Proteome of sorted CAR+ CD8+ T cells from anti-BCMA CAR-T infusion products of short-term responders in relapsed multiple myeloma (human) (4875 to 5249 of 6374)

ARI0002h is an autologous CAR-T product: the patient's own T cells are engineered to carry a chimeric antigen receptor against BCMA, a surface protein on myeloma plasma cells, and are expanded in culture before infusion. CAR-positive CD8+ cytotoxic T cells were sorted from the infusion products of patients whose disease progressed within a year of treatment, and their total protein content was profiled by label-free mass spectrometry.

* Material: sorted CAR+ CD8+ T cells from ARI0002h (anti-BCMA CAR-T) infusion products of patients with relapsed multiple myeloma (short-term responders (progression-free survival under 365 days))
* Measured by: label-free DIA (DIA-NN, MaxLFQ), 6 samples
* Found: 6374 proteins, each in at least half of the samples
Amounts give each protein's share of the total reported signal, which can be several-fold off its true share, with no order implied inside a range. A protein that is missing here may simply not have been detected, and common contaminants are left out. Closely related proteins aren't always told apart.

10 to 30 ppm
AAGAB; ABCD1; ABHD17B; ACAD10; ACP2; ACVR1; ADCY7; AGMAT; AGO1; AGO3; AKT2; ALAS1; ALG9; AMBRA1; ANKRD13D; ANKRD27; ANKRD52; AP4E1; APOBEC3B.
APOD; ARB2A; ARMC6; ATF6B; ATXN2; AZGP1; BANP; BCAP29; BCKDHB; BECN1; BET1L; BLOC1S3; BLOC1S4; BLOC1S5; BLTP3B; BORCS7; BRCA1; BRD8; BRPF1.
BTN2A1; BUB1B; C19orf12; C2orf69; CALHM2; CASP2; CBX4; CBX6; CBX8; CCDC25; CCNH; CCNT1; CCNY; CD151; CDK17; CENPT; CEP120; CEP128; CEP131.
CEP135; CEP192; CEP44; CEP57; CEP78; CHAC2; CHCHD6; CHCHD7; CHM; CIC; CISH; CKAP2; CKAP4; CLCN3; CLEC2B; CLN3; CLSPN; CNK3/IPCEF1/IPCEF1; CNNM4.
COMMD8; COQ5; COX11; COX16; CREBBP; CRIPT; CTU2; CUX1; CXCR3; CYB5R4; DENND11; DHRS2; DHX57; DIAPH3; DICER1; DIP2A; DIS3L2; DMAC2; DNAJB2.
DNAJC14; DNAJC5; DNMT3A; DOK1; DPH5; DSN1; DYM; ECT2; EDEM1; EEA1; EIF2AK4; ELK1; ELP6; ERI3; FAM118B; FAM133B; FAM8A1; FASTKD1; FBRS.
FBXO3; FGFR1OP2; FIGNL1; FSD1; FURIN; GALE; GAN; GATD1; GCFC2; GDAP1; GDAP2; GEMIN2; GIMAP2; GLT8D1; GMEB2; GNAI1; GNPNAT1; GOLIM4; GON4L.
GPR180; GRAMD1B; GRAMD4; GSTM1; GTPBP6; GUF1; HACD4; HAUS2; HAUS6; HAUS8; HERC1; HIPK4; HMG20A; HMOX1; HPS3; IFT27; IKZF4; IL12RB1; IL18R1.
IL1RAP; IL32; ING5; INPP4B; INTS12; INTS9; IREB2; ITCH; ITPRIP; KANSL1; KAT2B; KCNN4; KDM2B; KIF20B; KIF21B; KIF3A; KLF13; KNL1; KRIT1.
LHPP; LIG4; LIN9; LLPH; LMO7; LRSAM1; LSR; LXN; LYRM2; LZIC; LZTR1; MALSU1; MAN1B1; MAP3K2; MAP3K5; MAP4K5; MARK3; MAU2; MBLAC2.
MCAT; MCRS1; MCUR1; MED6; METTL16; MFSD1; Mgu; MINK1; MINPP1; MON1B; MPHOSPH6; MPLKIP; MRPL35; MRPL48; MRRF; MSL1; MT-ND5; MTMR2; MTMR9.
MTNAP1; MTX3; NAA30; NAPSA; NCAM1; NCBP2AS2; NCF2; NCOR2; NFKBIB; NFRKB; NLRC3; NLRX1; NPEPL1; NPRL3; NRBF2; NRDE2; NT5C3A; NT5DC3; ORC3.
OTUD4; PASK; PCED1B; PDCD2; PDPK1; PHF19; PIEZO1; PIGG; PIK3C2A; PMM1; POLG2; POLR3A; POLR3C; POT1; POU2F1; PPCDC; PREPL; PRPF18; PSMB5.
PTCD1; QRSL1; RAB4A; RABEPK; RAD51C; RALGAPB; RANBP10; RAPGEF6; RBBP6; RBL2; RCOR1; RFFL; RGS3; RHOC; RMND1; RNF123; RNPC3; RPAP1; RPP25L.
RPUSD3; RRP36; RTN4IP1; S1PR1; SAMSN1; SCML2; SCRN2; SDHC; SEC14L1; SEC22A; SERINC1; SERPINA3; SERPING1; SESN2; SFT2D3; SGSH; SHC1; SIK3; SIRT5.
SLC19A1; SLC25A32; SLC25A44; SLC30A6; SLC38A2; SLC39A14; SLC43A3; SMARCAD1; SMG8; SMIM7; SNRNP48; SP4; SPART; SPAST; SPG7; SPOCK2; STARD9; STAT6; STBD1.
STRIP2; STRN4; SUN1; SUPT7L; SYNJ1; TAF5L; TANGO6; TAOK2; TARS3; TBC1D13; TBC1D22B; TBC1D24; TCF25; TCF7; TDRD3; THEM4; THG1L; TIMM10; TJAP1.
TMC6; TMEM135; TMEM87A; TNFAIP3; TOPBP1; TOR2A; TOR4A; TRIM11; TRIM24; TRIM27; TRIP11; TRMT5; TRMT61A; TRPT1; TSPYL1; TSSC4; TTC39B; TUBB6; TXNDC15.
TXNIP; TYW5; UBE4B; UBN1; UBXN6; UCHL1; UHRF2; UNC119; UNC5C; UNK; UTP23; VIPAS39; VPS28; VPS8; WAC; WBP4; WDR4; WDR91; WIPI1.
XRCC4; YPEL5; ZCCHC17; ZDHHC17; ZDHHC18; ZDHHC5; ZDHHC6; ZHX2; ZMYM4; ZNF217; ZNF346; ZNF362; ZNF512B; ZNF524.